## Mus musculus Mitogen-activated protein kinase 1 (Mapk1) [P63085] (entries 1 to 270 of 540)

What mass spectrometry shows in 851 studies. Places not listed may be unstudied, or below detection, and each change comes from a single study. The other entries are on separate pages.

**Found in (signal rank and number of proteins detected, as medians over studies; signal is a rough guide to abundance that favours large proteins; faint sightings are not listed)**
cultured hippocampal neurons	rank 75 of 4400 (1 study)
dentate gyrus	rank 110 of 3800 (2 studies, 66 to 160)
midbrain	rank 150 of 5100 (1 study)
dentate gyrus granule cell layer	rank 130 of 3700 (1 study)
primary neurons	rank 170 of 5000 (2 studies, 120 to 210)
olfactory bulb	rank 150 of 3600 (3 studies, 140 to 340)
frontal cortex	rank 180 of 4200 (3 studies, 160 to 340)
bone marrow inflammatory monocytes	rank 230 of 6700 (1 study)
hippocampal CA pyramidal cell layer	rank 200 of 3800 (1 study)
hippocampus	rank 210 of 4100 (48 studies, middle half 160 to 260)
spermatocytes	rank 280 of 7000 (1 study)
hippocampal neurons	rank 300 of 7300 (2 studies, 220 to 380)
forebrain excitatory neurons	rank 240 of 4700 (1 study)
prefrontal cortex	rank 270 of 5600 (4 studies, 200 to 290)
peripheral nerve	rank 200 of 2900 (1 study)
striatum	rank 260 of 4700 (11 studies, middle half 200 to 290)
peritoneal mast cells	rank 260 of 4700 (1 study)
brain	rank 260 of 4400 (47 studies, middle half 220 to 360)
cultured microglia	rank 360 of 7000 (1 study)
suprachiasmatic nucleus	rank 170 of 1500 (1 study)
cortico-hippocampal neurons	rank 270 of 3800 (1 study)
cortical cultures (Mus musculus with Human alphaherpesvirus 1)	rank 290 of 4100 (1 study)
cerebral cortex	rank 320 of 4400 (16 studies, middle half 260 to 350)
AML cells	rank 360 of 5600 (1 study)
liver sinusoidal endothelial cells	rank 390 of 6500 (1 study)
corpus callosum	rank 350 of 5100 (2 studies, 290 to 410)
hypothalamus	rank 310 of 3900 (9 studies, middle half 190 to 340)
nucleus pulposus	rank 330 of 4300 (1 study)
cortex	rank 260 of 2500 (5 studies, 190 to 450)
C2C12 cells	rank 400 of 6100 (2 studies, 340 to 460)
sciatic nerve	rank 320 of 3900 (4 studies, 220 to 720)
bEnd.3 cells	rank 390 of 5300 (2 studies, 350 to 420)
LM3 cells	rank 410 of 5800 (1 study)
nucleus accumbens	rank 230 of 1700 (4 studies, 160 to 280)
inhibitory forebrain neurons	rank 340 of 3800 (1 study)
neuroblastoma tumor	rank 500 of 8200 (2 studies, 470 to 540)
thalamus	rank 400 of 5200 (2 studies, 390 to 420)
cardiac outflow tract	rank 440 of 6200 (1 study)
cortical neurons	rank 400 of 4900 (9 studies, middle half 300 to 530)
microglia	rank 440 of 5600 (10 studies, middle half 290 to 480)
astrocytes	rank 480 of 6800 (2 studies, 480 to 490)
medial prefrontal cortex	rank 290 of 2400 (1 study)
ventral tegmental area	rank 340 of 3200 (1 study)
stomach	rank 530 of 7700 (3 studies, 520 to 1100)
distal colon	rank 480 of 6000 (1 study)
MEF cells	rank 450 of 5100 (1 study)
lung fibroblasts	rank 530 of 7100 (1 study)
lens fiber cells	rank 310 of 2300 (1 study)
neural stem cells	rank 380 of 3600 (4 studies, 240 to 640)
pericytes	rank 450 of 5000 (1 study)
colon (Mus musculus with Citrobacter rodentium)	rank 440 of 4700 (1 study)
cortical thymic epithelial cells	rank 350 of 2900 (1 study)
caudate putamen	rank 250 of 1500 (1 study)
thymus	rank 580 of 7800 (3 studies, 510 to 1100)
blood progenitor cells	rank 600 of 8300 (1 study)
pluripotent stem cells	rank 550 of 7000 (1 study)
tenocytes	rank 520 of 6200 (1 study)
proximal colon	rank 510 of 5900 (1 study)
calvaria	rank 450 of 4600 (1 study)
GT1-7 cells	rank 420 of 3700 (1 study)
forearm bone	rank 560 of 6400 (1 study)
spinal cord neural stem cells	rank 520 of 5400 (1 study)
medial forebrain bundle	rank 270 of 1500 (1 study)
late 2-cell embryo	rank 510 of 5200 (2 studies, 500 to 520)
neocortex	rank 510 of 5100 (1 study)
glomeruli	rank 700 of 9700 (1 study)
podocytes	rank 530 of 5500 (2 studies, 510 to 540)
T-cell blasts	rank 460 of 4100 (1 study)
spleen	rank 570 of 6300 (12 studies, middle half 520 to 860)
bone marrow monocytes	rank 460 of 4100 (1 study)
spinal cord macrophages	rank 660 of 8400 (1 study)
mixed forebrain culture	rank 420 of 3300 (1 study)
liver endothelial cells	rank 470 of 4100 (1 study)
spleen T cells	rank 420 of 3300 (1 study)
neural retina	rank 580 of 6200 (2 studies, 490 to 670)
late 1-cell embryo	rank 530 of 5200 (2 studies, 530 to 540)
embryo	rank 540 of 5400 (2 studies, 510 to 570)
peritoneal macrophages	rank 610 of 6800 (1 study)
glomerular endothelial cells	rank 470 of 4000 (1 study)
NIH-3T3 cells	rank 520 of 4900 (7 studies, 380 to 1200)
ventral mesencephalon	rank 290 of 1500 (1 study)
marginal zone B cells	rank 530 of 4900 (1 study)
RAW264.7 cells (Mus musculus with Streptococcus suis)	rank 400 of 2800 (1 study)
peritoneal exudate cells	rank 520 of 4700 (1 study)
naive CD8+ T cells	rank 520 of 4700 (2 studies, 450 to 590)
splenic marginal zone B cells	rank 530 of 4900 (1 study)
gastruloids	rank 540 of 5000 (1 study)
spermatogonia	rank 590 of 5900 (2 studies, 310 to 870)
bone marrow neutrophils	rank 470 of 3700 (4 studies, 350 to 670)
B16 cells	rank 570 of 5600 (1 study)
small intestine	rank 590 of 6000 (2 studies, 380 to 810)
Paneth cells	rank 520 of 4600 (1 study)
gonadal white adipocytes	rank 680 of 7600 (1 study)
embryonic cerebral cortex	rank 610 of 6200 (2 studies, 300 to 920)
tail tendon	rank 380 of 2300 (1 study)
iKras PDAC cells	rank 560 of 5100 (1 study)
CD8+ T cells	rank 640 of 6500 (15 studies, middle half 580 to 1100)
head	rank 600 of 5800 (1 study)
cerebellum	rank 470 of 3500 (12 studies, middle half 350 to 510)
CLU177 cells	rank 510 of 4100 (1 study)
pancreatic cancer organoids	rank 570 of 5100 (1 study)
anterior presomitic mesoderm	rank 700 of 7500 (1 study)
embryonic stem cells	rank 570 of 5000 (25 studies, middle half 470 to 690)
blood myeloid cells	rank 630 of 6000 (1 study)
pelvis	rank 630 of 6100 (1 study)
splenic red pulp macrophages	rank 650 of 6400 (1 study)
cortical neurons (Mus musculus with West Nile virus)	rank 570 of 4800 (1 study)
type II pneumocytes	rank 330 of 1600 (1 study)
MII oocytes	rank 590 of 5200 (3 studies, 500 to 680)
TtT/GF cells	rank 360 of 2000 (1 study)
spleen B cells	rank 640 of 5900 (2 studies, 600 to 670)
posterior presomitic mesoderm	rank 710 of 7400 (1 study)
Hoxb8 progenitor cells	rank 570 of 4800 (1 study)
Hoxb8-derived neutrophils	rank 520 of 3900 (1 study)
somites	rank 720 of 7500 (1 study)
intestinal epithelial cells	rank 710 of 7300 (1 study)
mIMCD-3 cells	rank 590 of 5100 (2 studies, 460 to 730)
ML-1 cells	rank 710 of 7000 (1 study)
Ba/F3 cells	rank 600 of 4900 (3 studies, 480 to 680)
activated B cells	rank 760 of 7800 (2 studies, 660 to 860)
mesangial cells	rank 510 of 3500 (1 study)
bone marrow	rank 580 of 4400 (4 studies, 450 to 870)
leukemia stem cells	rank 680 of 6100 (2 studies, 410 to 940)
neural progenitor cells	rank 430 of 2400 (3 studies, 300 to 640)
gastric epithelial cells	rank 580 of 4400 (1 study)
pancreatic epithelial cells	rank 640 of 5400 (1 study)
cytotoxic T cells	rank 720 of 6600 (5 studies, 520 to 780)
natural killer cells	rank 600 of 4600 (2 studies, 510 to 680)
skin fibroblasts	rank 650 of 5400 (1 study)
Paneth cells (Mus musculus with Salmonella enterica)	rank 600 of 4600 (1 study)
retinal progenitor cells	rank 610 of 4700 (1 study)
spinal cord	rank 510 of 3300 (5 studies, 280 to 630)
CD4+ T cells	rank 700 of 6100 (9 studies, middle half 700 to 790)
cortical cultures	rank 470 of 2700 (2 studies, 320 to 620)
diaphragm	rank 710 of 6100 (1 study)
brainstem	rank 640 of 5000 (2 studies, 630 to 640)
T cells	rank 650 of 5100 (4 studies, 420 to 1100)
3T3-L1 adipocytes	rank 500 of 3000 (1 study)
subcutaneous adipose tissue	rank 720 of 6200 (2 studies, 670 to 770)
intestine	rank 710 of 6000 (4 studies, 540 to 1100)
bone marrow pro/pre-B cells	rank 590 of 4200 (1 study)
LLC cells	rank 680 of 5500 (1 study)
IMG microglial cells	rank 810 of 7700 (2 studies, 740 to 890)
J774A.1 cells	rank 720 of 5900 (1 study)
embryonic fibroblasts	rank 650 of 4800 (26 studies, middle half 490 to 860)
CGR8 cells	rank 720 of 6000 (1 study)
motor cortex	rank 430 of 2100 (1 study)
Neuro-2a cells	rank 560 of 3500 (3 studies, 440 to 720)
lung tumor	rank 700 of 5500 (1 study)
Y1 cells	rank 550 of 3400 (1 study)
small cell lung cancer cells	rank 720 of 5700 (1 study)
muscle stem cells	rank 730 of 5900 (2 studies, 530 to 940)
embryo head	rank 820 of 7400 (1 study)
forebrain	rank 660 of 4700 (2 studies, 250 to 1100)
thoracic aorta	rank 860 of 7900 (1 study)
RAW264.7 cells	rank 700 of 5100 (4 studies, 650 to 1900)
paw skin	rank 820 of 6900 (2 studies, 650 to 990)
fibroblasts	rank 790 of 6400 (2 studies, 640 to 940)
cortical astrocytes	rank 800 of 6500 (1 study)
NCU10K cells	rank 600 of 3600 (1 study)
lens	rank 560 of 3100 (2 studies, 540 to 570)
mast cells	rank 820 of 6600 (1 study)
hematopoietic progenitor cells	rank 820 of 6600 (1 study)
hippocampal slice culture	rank 430 of 1800 (1 study)
macrophages	rank 760 of 5500 (2 studies, 710 to 810)
MPC3 cells	rank 520 of 2500 (1 study)
visceral adipose tissue	rank 810 of 6300 (2 studies, 620 to 1000)
dorsal root ganglion	rank 840 of 6600 (2 studies, 550 to 1100)
B cells	rank 800 of 6000 (3 studies, 650 to 1900)
retina	rank 570 of 3000 (16 studies, middle half 450 to 760)
γδT17 cells	rank 800 of 6100 (1 study)
C2C12 myoblasts	rank 430 of 1700 (1 study)
femur	rank 640 of 3700 (2 studies, 590 to 690)
testis	rank 750 of 5200 (9 studies, middle half 620 to 1200)
dorsal root ganglion macrophages	rank 450 of 1900 (1 study)
germinal vesicle oocytes	rank 650 of 3800 (2 studies, 640 to 660)
MutuDC cells	rank 850 of 6400 (1 study)
bone marrow-derived macrophages	rank 640 of 3600 (13 studies, middle half 550 to 720)
preCFU-E bone marrow progenitors	rank 710 of 4400 (1 study)
fetal liver HSPCs	rank 660 of 3800 (1 study)
pancreatic islets	rank 810 of 5700 (6 studies, 650 to 2200)
spinal cord stem cell cultures	rank 750 of 4900 (1 study)
cecum	rank 700 of 4200 (1 study)
kidney glomerulus	rank 1000 of 8800 (1 study)
blastocyst	rank 710 of 4200 (5 studies, 390 to 780)
lung neutrophils	rank 710 of 4000 (2 studies, 510 to 900)
intestinal organoids	rank 770 of 4600 (3 studies, 590 to 1200)
preosteoclasts	rank 850 of 5600 (1 study)
alveolar macrophages	rank 730 of 4000 (1 study)
cornea	rank 390 of 1100 (1 study)
aorta	rank 700 of 3600 (5 studies, 430 to 800)
blood basophils	rank 710 of 3700 (1 study)
immortalized bone marrow-derived macrophages	rank 780 of 4400 (5 studies, 350 to 1600)
B16-F10 cells	rank 1000 of 7400 (1 study)
ovary	rank 970 of 6900 (2 studies, 690 to 1300)
activated splenocytes	rank 850 of 5000 (1 study)
colon	rank 700 of 3400 (11 studies, middle half 570 to 820)
lymph node fibroblastic reticular cells	rank 630 of 2800 (1 study)
skin	rank 620 of 2600 (4 studies, 380 to 1200)
mammary tumor cells	rank 640 of 2800 (2 studies, 530 to 750)
epididymal white adipose tissue	rank 850 of 4800 (5 studies, 680 to 1100)
cancer-associated fibroblasts	rank 910 of 5500 (1 study)
cortical projection neurons	rank 460 of 1400 (1 study)
calvarial osteoblasts	rank 860 of 4800 (1 study)
Hoxb8-derived macrophages	rank 880 of 5100 (2 studies, 740 to 1000)
preMegE bone marrow progenitors	rank 820 of 4200 (1 study)
kidney medullary cells	rank 820 of 4200 (1 study)
granulosa cells	rank 720 of 3200 (1 study)
quadriceps muscle	rank 710 of 3100 (3 studies, 570 to 820)
jejunum	rank 940 of 5400 (3 studies, 590 to 1200)
muscle-tendon junction	rank 750 of 3400 (1 study)
large intestine	rank 1100 of 7300 (1 study)
activated CD4+ T cells	rank 890 of 4600 (2 studies, 840 to 940)
immortalized macrophages	rank 780 of 3400 (2 studies, 670 to 880)
monocytic MDSCs	rank 570 of 1900 (1 study)
pre-B cells	rank 730 of 3000 (2 studies, 700 to 770)
Purkinje cells	rank 690 of 2600 (1 study)
gonadal adipose tissue	rank 1100 of 6400 (1 study)
AML12 cells	rank 860 of 4100 (3 studies, 700 to 1100)
BV-2 cells	rank 1100 of 6000 (5 studies, 860 to 1500)
hematopoietic stem cells	rank 960 of 4900 (2 studies, 450 to 1500)
forepaw	rank 810 of 3500 (1 study)
bone marrow-derived macrophages (Mus musculus with Mycobacterium avium)	rank 640 of 2100 (1 study)
lung	rank 990 of 5000 (21 studies, middle half 740 to 1100)
NSC-34 cells	rank 1100 of 6300 (1 study)
skeletal muscle	rank 830 of 3500 (14 studies, middle half 740 to 1000)
oocytes and preimplantation embryos	rank 730 of 2600 (1 study)
back skin	rank 860 of 3600 (1 study)
naive CD4+ T cells	rank 840 of 3500 (4 studies, 480 to 1200)
Pfa1 embryonic fibroblasts	rank 630 of 1900 (1 study)
bone marrow-derived dendritic cells	rank 770 of 2900 (2 studies, 690 to 850)
lung adenocarcinoma cells	rank 1100 of 5500 (1 study)
cardiac endothelial cells	rank 690 of 2100 (1 study)
primary myoblasts	rank 1100 of 5000 (2 studies, 780 to 1300)
gastrocnemius muscle	rank 830 of 3100 (6 studies, 540 to 1100)
1-cell embryo	rank 680 of 2000 (2 studies, 640 to 710)
ileum	rank 600 of 1600 (3 studies, 490 to 880)
C2C12 myotubes	rank 950 of 3800 (3 studies, 660 to 1200)
BMA3.1A7 cells	rank 1200 of 5500 (1 study)
splenic CD4+ T cells	rank 640 of 1700 (1 study)
Pfa1 cells	rank 990 of 4100 (1 study)
Hepa 1-6 cells	rank 1200 of 6100 (2 studies, 1100 to 1300)
muscle satellite cells	rank 810 of 2700 (1 study)
Th17 cells	rank 1100 of 4600 (2 studies, 1000 to 1100)
morula	rank 770 of 2400 (4 studies, 580 to 900)
bone marrow-derived dendritic cells (Mus musculus with Murine coronavirus)	rank 790 of 2600 (1 study)
lung tumor-derived cells	rank 670 of 1800 (1 study)
subcutaneous white adipose tissue	rank 1200 of 6100 (3 studies, 590 to 1300)
Th2 cells	rank 1400 of 7200 (2 studies, 570 to 2100)
brain endothelial cells	rank 970 of 3700 (6 studies, 430 to 1200)
circle of Willis	rank 1000 of 4000 (1 study)
colon tuft cells	rank 480 of 830 (1 study)
2-cell embryo	rank 720 of 1800 (2 studies, 710 to 720)
metaphase II oocytes	rank 680 of 1600 (1 study)
4-cell embryo	rank 700 of 1700 (4 studies, 510 to 710)
cortical GFP-negative cells	rank 1100 of 3900 (2 studies, 660 to 1500)
adipose tissue	rank 1400 of 6500 (1 study)
muscle	rank 790 of 2200 (2 studies, 580 to 1000)
pancreatic cancer cells	rank 1400 of 7100 (1 study)
kidney tubules	rank 1300 of 6100 (2 studies, 1300 to 1400)
kidney	rank 1200 of 5100 (25 studies, middle half 1100 to 1400)
8-cell embryo	rank 750 of 1900 (4 studies, 580 to 810)
rectus femoris muscle	rank 900 of 2700 (1 study)
submandibular gland	rank 1100 of 3900 (1 study)
Hoxb8-FL cells	rank 890 of 2600 (1 study)
right atrium	rank 1300 of 5500 (2 studies, 1100 to 1400)
tibialis anterior muscle	rank 780 of 2000 (3 studies, 570 to 1000)
small intestine epithelium	rank 1200 of 4200 (2 studies, 1100 to 1200)
glomerulus	rank 1200 of 4200 (5 studies, 700 to 1400)
left atrium	rank 1300 of 5300 (2 studies, 1200 to 1400)